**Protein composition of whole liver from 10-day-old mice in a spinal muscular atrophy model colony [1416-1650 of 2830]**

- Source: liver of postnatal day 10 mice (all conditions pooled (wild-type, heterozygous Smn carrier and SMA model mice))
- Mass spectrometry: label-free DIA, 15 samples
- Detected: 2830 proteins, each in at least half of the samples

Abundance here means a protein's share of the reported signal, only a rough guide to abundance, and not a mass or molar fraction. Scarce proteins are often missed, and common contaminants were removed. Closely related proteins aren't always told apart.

Gene,Accession,Protein,Abundance (ppm)
Nomo1,Q6GQT9,BOS complex subunit NOMO1,74
Hmox1,P14901,Heme oxygenase 1,73
Ckap4,Q8BMK4,Cytoskeleton-associated protein 4,73
Itga1,Q3V3R4,Integrin alpha-1,73
Coq3,Q8BMS4,"Ubiquinone biosynthesis O-methyltransferase, mitochondrial",73
Gyg1,Q9R062,Glycogenin-1,73
Gpd1l,Q3ULJ0,Glycerol-3-phosphate dehydrogenase 1-like protein,73
Rbm14,Q8C2Q3,RNA-binding protein 14,73
Pdcd6,P12815,Programmed cell death protein 6,73
Gbe1,Q9D6Y9,"1,4-alpha-glucan-branching enzyme",73
Psmd5,Q8BJY1,26S proteasome non-ATPase regulatory subunit 5,73
Eloc,P83940,Elongin-C,73
Abcd3,P55096,ATP-binding cassette sub-family D member 3,73
Pctp,P53808,Phosphatidylcholine transfer protein,73
Ccdc22,Q9JIG7,Coiled-coil domain-containing protein 22,73
Mcm5,P49718,DNA replication licensing factor MCM5,73
Actc1,P68033,"Actin, alpha cardiac muscle 1",73
Tfrc,Q62351,Transferrin receptor protein 1,73
Arhgap1,Q5FWK3,Rho GTPase-activating protein 1,73
Hcls1,P49710,Hematopoietic lineage cell-specific protein,73
F11r,O88792,Junctional adhesion molecule A,72
Septin2,P42208,Septin-2,72
Sh3gl1,Q62419,Endophilin-A2,72
Map1s,Q8C052,Microtubule-associated protein 1S,72
Rps24,P62849,Small ribosomal subunit protein eS24,72
Col1a1,P11087,Collagen alpha-1(I) chain,72
Eif3h,Q91WK2,Eukaryotic translation initiation factor 3 subunit H,72
Capza2,P47754,F-actin-capping protein subunit alpha-2,72
Rpl37a,P61514,Large ribosomal subunit protein eL43,72
Emc2,Q9CRD2,ER membrane protein complex subunit 2,71
Mars1,Q68FL6,"Methionine--tRNA ligase, cytoplasmic",71
Sec61a1,P61620,Protein transport protein Sec61 subunit alpha isoform 1,71
Arglu1,Q3UL36,Arginine and glutamate-rich protein 1,71
Aip,O08915,AH receptor-interacting protein,71
Dnajc3,Q91YW3,DnaJ homolog subfamily C member 3,71
Rdh5,O55240,Retinol dehydrogenase 5,71
Rpl35,Q6ZWV7,Large ribosomal subunit protein uL29,71
Khdrbs1,Q60749,"KH domain-containing, RNA-binding, signal transduction-associated protein 1",71
Col4a2,P08122,Collagen alpha-2(IV) chain,71
Trim25,Q61510,E3 ubiquitin/ISG15 ligase TRIM25,71
Mgll,O35678,Monoglyceride lipase,71
Tubb6,Q922F4,Tubulin beta-6 chain,71
Idh3g,P70404,"Isocitrate dehydrogenase [NAD] subunit gamma 1, mitochondrial",71
Vapb,Q9QY76,Vesicle-associated membrane protein-associated protein B,71
Ssr3,Q9DCF9,Translocon-associated protein subunit gamma,71
Hcfc1,Q61191,Host cell factor 1,71
Nop58,Q6DFW4,Nucleolar protein 58,70
Idi1,P58044,Isopentenyl-diphosphate Delta-isomerase 1,70
Mvp,Q9EQK5,Major vault protein,70
Marcks,P26645,Myristoylated alanine-rich C-kinase substrate,70
Mbl1,P39039,Mannose-binding protein A,70
Tfr2,Q9JKX3,Transferrin receptor protein 2,70
Gimap4,Q99JY3,GTPase IMAP family member 4,70
Hal,P35492,Histidine ammonia-lyase,70
Mcts1,Q9DB27,Malignant T-cell-amplified sequence 1,70
Metap1,Q8BP48,Methionine aminopeptidase 1,70
Nucks1,Q80XU3,Nuclear ubiquitous casein and cyclin-dependent kinase substrate 1,69
Aimp1,P31230,Aminoacyl tRNA synthase complex-interacting multifunctional protein 1,69
Cyp2c23,E9Q5K4,Cytochrome P450 2C44,69
Pls1,Q3V0K9,Plastin-1,69
Aldh16a1,Q571I9,Aldehyde dehydrogenase family 16 member A1,69
Hmgn5,Q9JL35,High mobility group nucleosome-binding domain-containing protein 5,69
Tymp,Q99N42,Thymidine phosphorylase,69
Igf2r,Q07113,Cation-independent mannose-6-phosphate receptor,69
Prxl2a,Q9CYH2,Peroxiredoxin-like 2A,69
Pld4,Q8BG07,5'-3' exonuclease PLD4,69
Ube2z,Q3UE37,Ubiquitin-conjugating enzyme E2 Z,69
Atp2b1,G5E829,Plasma membrane calcium-transporting ATPase 1,69
Nif3l1,Q9EQ80,NIF3-like protein 1,69
Nmt1,O70310,Glycylpeptide N-tetradecanoyltransferase 1,68
Tom1,O88746,Target of Myb1 membrane trafficking protein,68
Atad1,Q9D5T0,Outer mitochondrial transmembrane helix translocase,68
Psmf1,Q8BHL8,Proteasome inhibitor PI31 subunit,68
Numb,Q9QZS3,Protein numb homolog,68
Lgmn,O89017,Legumain,68
Gsdmd,Q9D8T2,Gasdermin-D,68
Denr,Q9CQJ6,Density-regulated protein,68
Agpat2,Q8K3K7,1-acyl-sn-glycerol-3-phosphate acyltransferase beta,68
Adpgk,Q8VDL4,ADP-dependent glucokinase,68
Samm50,Q8BGH2,Sorting and assembly machinery component 50 homolog,68
Acss3,Q14DH7,"Acyl-CoA synthetase short-chain family member 3, mitochondrial",68
Dtymk,P97930,Thymidylate kinase,67
Pir,Q9D711,Pirin,67
Dap3,Q9ER88,Small ribosomal subunit protein mS29,67
Gmps,Q3THK7,GMP synthase [glutamine-hydrolyzing],67
Bclaf1,Q8K019,Bcl-2-associated transcription factor 1,67
Gatd1,Q8BFQ8,Glutamine amidotransferase-like class 1 domain-containing protein 1,67
Mki67,E9PVX6,Proliferation marker protein Ki-67,67
Twf1,Q91YR1,Twinfilin-1,67
Coq6,Q8R1S0,"Ubiquinone biosynthesis monooxygenase COQ6, mitochondrial",67
Ankrd17,Q99NH0,Ankyrin repeat domain-containing protein 17,67
Q9CYS6,Q9CYS6,Uncharacterized protein C2orf72 homolog,67
Mcm7,Q61881,DNA replication licensing factor MCM7,67
Rad21,Q61550,Double-strand-break repair protein rad21 homolog,67
Prtn3,Q61096,Myeloblastin,67
Ilf2,Q9CXY6,Interleukin enhancer-binding factor 2,67
Lyrm4,Q8K215,LYR motif-containing protein 4,66
Ptk7,Q8BKG3,Inactive tyrosine-protein kinase 7,66
Slc25a15,Q9WVD5,Mitochondrial ornithine transporter 1,66
Gng12,Q9DAS9,Guanine nucleotide-binding protein G(I)/G(S)/G(O) subunit gamma-12,66
Lpp,Q8BFW7,Lipoma-preferred partner homolog,66
Col1a2,Q01149,Collagen alpha-2(I) chain,66
Asph,Q8BSY0,Aspartyl/asparaginyl beta-hydroxylase,66
Cutc,Q9D8X1,Copper homeostasis protein cutC homolog,66
Qki,Q9QYS9,KH domain-containing RNA-binding protein QKI,66
Fetub,Q9QXC1,Fetuin-B,66
Ndufb3,Q9CQZ6,NADH dehydrogenase [ubiquinone] 1 beta subcomplex subunit 3,66
Eif1a/Eif1ax,Q60872,Eukaryotic translation initiation factor 1A,66
G3bp2,P97379,Ras GTPase-activating protein-binding protein 2,66
Txndc17,Q9CQM5,Thioredoxin domain-containing protein 17,66
Abcb4,P21440,Phosphatidylcholine translocator ABCB4,65
Asgr2,P24721,Asialoglycoprotein receptor 2,65
Smu1,Q3UKJ7,WD40 repeat-containing protein SMU1,65
Dusp3,Q9D7X3,Dual specificity protein phosphatase 3,65
Grb7,Q03160,Growth factor receptor-bound protein 7,65
Srrt,Q99MR6,Serrate RNA effector molecule homolog,65
Nisch,Q80TM9,Nischarin,65
Npepps,Q11011,Puromycin-sensitive aminopeptidase,64
Nfs1,Q9Z1J3,Cysteine desulfurase,64
Sts,P50427,Steryl-sulfatase,64
Eif3b,Q8JZQ9,Eukaryotic translation initiation factor 3 subunit B,64
L2hgdh,Q91YP0,"L-2-hydroxyglutarate dehydrogenase, mitochondrial",64
Coq7,P97478,"NADPH-dependent 3-demethoxyubiquinone 3-hydroxylase, mitochondrial",64
Pex39,Q9D727,Peroxisomal biogenesis factor 39,64
Lactb,Q9EP89,"Serine beta-lactamase-like protein LACTB, mitochondrial",64
Rmdn3,Q3UJU9,Regulator of microtubule dynamics protein 3,64
Man1a1,P45700,"Mannosyl-oligosaccharide 1,2-alpha-mannosidase IA",64
Asns,Q61024,Asparagine synthetase [glutamine-hydrolyzing],64
Ccdc47,Q9D024,PAT complex subunit CCDC47,64
Pdlim5,Q8CI51,PDZ and LIM domain protein 5,64
Glrx5,Q80Y14,"Glutaredoxin-related protein 5, mitochondrial",64
Usp4,P35123,Ubiquitin carboxyl-terminal hydrolase 4,63
Tm9sf3,Q9ET30,Transmembrane 9 superfamily member 3,63
Abca6,Q8K441,ATP-binding cassette sub-family A member 6,63
Nudt21,Q9CQF3,Cleavage and polyadenylation specificity factor subunit 5,63
Aimp2,Q8R010,Aminoacyl tRNA synthase complex-interacting multifunctional protein 2,63
Oplah,Q8K010,5-oxoprolinase,63
Nme3,Q9WV85,Nucleoside diphosphate kinase 3,63
Crat,P47934,Carnitine O-acetyltransferase,63
Ndufs7,Q9DC70,"NADH dehydrogenase [ubiquinone] iron-sulfur protein 7, mitochondrial",63
Lipa,Q9Z0M5,Lysosomal acid lipase/cholesteryl ester hydrolase,63
Ubl5,Q9EPV8,Ubiquitin-like protein 5,63
Smc1a,Q9CU62,Structural maintenance of chromosomes protein 1A,63
Kctd12,Q6WVG3,BTB/POZ domain-containing protein KCTD12,63
Abcf1,Q6P542,ATP-binding cassette sub-family F member 1,62
Sap18,O55128,Histone deacetylase complex subunit SAP18,62
Smc4,Q8CG47,Structural maintenance of chromosomes protein 4,62
Adprs,Q8CG72,ADP-ribosylhydrolase ARH3,62
Nap1l1,P28656,Nucleosome assembly protein 1-like 1,62
Hmbs,P22907,Porphobilinogen deaminase,62
Glb1,P23780,Beta-galactosidase,62
Mtpn,P62774,Myotrophin,62
Cyp39a1,Q9JKJ9,24-hydroxycholesterol 7-alpha-hydroxylase,62
Dut,Q9CQ43,Deoxyuridine 5'-triphosphate nucleotidohydrolase,62
Apex1,P28352,DNA repair nuclease/redox regulator APEX1,62
Plin2,P43883,Perilipin-2,62
Ptpn11,P35235,Tyrosine-protein phosphatase non-receptor type 11,62
Casp8,O89110,Caspase-8,61
Psmb1,O09061,Proteasome subunit beta type-1,61
Mbl2,P41317,Mannose-binding protein C,61
Larp4,Q8BWW4,La-related protein 4,61
Fam136a,Q9CR98,Protein FAM136A,61
Cyp1a2,P00186,Cytochrome P450 1A2,61
Rab10,P61027,Ras-related protein Rab-10,61
Vnn3,Q9QZ25,Vascular non-inflammatory molecule 3,61
Gnas,Q6R0H7,Guanine nucleotide-binding protein G(s) subunit alpha isoforms XLas,61
Fcgrt,Q61559,IgG receptor FcRn large subunit p51,61
Pfas,Q5SUR0,Phosphoribosylformylglycinamidine synthase,61
Cyp2c29,Q64458,Cytochrome P450 2C29,61
Usp14,Q9JMA1,Ubiquitin carboxyl-terminal hydrolase 14,61
Lrrc47,Q505F5,Leucine-rich repeat-containing protein 47,61
Tor1aip2,Q8BYU6,Torsin-1A-interacting protein 2,60
Alyref,O08583,THO complex subunit 4,60
Gns,Q8BFR4,N-acetylglucosamine-6-sulfatase,60
Cyp4a10,O88833,Cytochrome P450 4A10,60
Iqgap1,Q9JKF1,Ras GTPase-activating-like protein IQGAP1,60
Cyp3a25,O09158,Cytochrome P450 3A25,60
Ilf3,Q9Z1X4,Interleukin enhancer-binding factor 3,60
Ctnna1,P26231,Catenin alpha-1,60
Dhcr24,Q8VCH6,Delta(24)-sterol reductase,60
Coa6,Q8BGD8,Cytochrome c oxidase assembly factor 6 homolog,60
Sec14l4,Q8R0F9,SEC14-like protein 4,60
Myl9,Q9CQ19,Myosin regulatory light polypeptide 9,60
Purb,O35295,Transcriptional regulator protein Pur-beta,60
Ybx1,P62960,Y-box-binding protein 1,60
Lima1,Q9ERG0,LIM domain and actin-binding protein 1,60
Eif3d,O70194,Eukaryotic translation initiation factor 3 subunit D,60
Mapk3,Q63844,Mitogen-activated protein kinase 3,60
Acot12,Q9DBK0,Acetyl-coenzyme A thioesterase,59
Hdgfl2,Q3UMU9,Hepatoma-derived growth factor-related protein 2,59
Psmb7,P70195,Proteasome subunit beta type-7,59
Memo1,Q91VH6,Protein MEMO1,59
Ist1,Q9CX00,IST1 homolog,59
Arfgap1,Q9EPJ9,ADP-ribosylation factor GTPase-activating protein 1,59
Mesd,Q9ERE7,LRP chaperone MESD,59
Ptpa,P58389,Serine/threonine-protein phosphatase 2A activator,59
Slmap,Q3URD3,Sarcolemmal membrane-associated protein,59
Cdc5l,Q6A068,Cell division cycle 5-like protein,59
Ugt2a2,Q6PDD0,UDP-glucuronosyltransferase 2A2,59
Hdhd5,Q91WM2,Haloacid dehalogenase-like hydrolase domain-containing 5,59
Pitpna,P53810,Phosphatidylinositol transfer protein alpha isoform,59
Opa1,P58281,"Dynamin-like GTPase OPA1, mitochondrial",59
Mrps5,Q99N87,Small ribosomal subunit protein uS5m,58
Mtx1,P47802,Metaxin-1,58
Capns1,O88456,Calpain small subunit 1,58
Cfi,Q61129,Complement factor I,58
Eif3l,Q8QZY1,Eukaryotic translation initiation factor 3 subunit L,58
Prorsd1,Q9D820,Prolyl-tRNA synthetase associated domain-containing protein 1,58
Col4a1,P02463,Collagen alpha-1(IV) chain,58
Csnk2a1,Q60737,Casein kinase II subunit alpha,58
Hdhd2,Q3UGR5,Haloacid dehalogenase-like hydrolase domain-containing protein 2,58
Htatip2,Q9Z2G9,Protein HTATIP2,58
Acp2,P24638,Lysosomal acid phosphatase,58
Nedd4,P46935,E3 ubiquitin-protein ligase NEDD4,58
Tdo2,P48776,"Tryptophan 2,3-dioxygenase",58
Pex1,Q5BL07,Peroxisomal ATPase PEX1,58
Sirt5,Q8K2C6,"NAD-dependent protein deacylase sirtuin-5, mitochondrial",58
Lcat,P16301,Phosphatidylcholine-sterol acyltransferase,58
Prkacb,P68181,cAMP-dependent protein kinase catalytic subunit beta,58
Gmppa,Q922H4,Mannose-1-phosphate guanylyltransferase regulatory subunit alpha,58
Rbm39,Q8VH51,RNA-binding protein 39,57
Rab1b,Q9D1G1,Ras-related protein Rab-1B,57
Cgn,P59242,Cingulin,57
Mrpl15,Q9CPR5,Large ribosomal subunit protein uL15m,57
Glrx3,Q9CQM9,Glutaredoxin-3,57
Hip1r,Q9JKY5,Huntingtin-interacting protein 1-related protein,57
Nudt9,Q8BVU5,"ADP-ribose pyrophosphatase, mitochondrial",57
Tmx2,Q9D710,Thioredoxin-related transmembrane protein 2,57
Agfg2,Q80WC7,Arf-GAP domain and FG repeat-containing protein 2,57
Dcps,Q9DAR7,m7GpppX diphosphatase,57
Pin1,Q9QUR7,Peptidyl-prolyl cis-trans isomerase NIMA-interacting 1,57
Sntb1,Q99L88,Beta-1-syntrophin,57
Srp9,P49962,Signal recognition particle 9 kDa protein,57
Nme1,P15532,Nucleoside diphosphate kinase A,57
Chmp1a,Q921W0,Charged multivesicular body protein 1a,56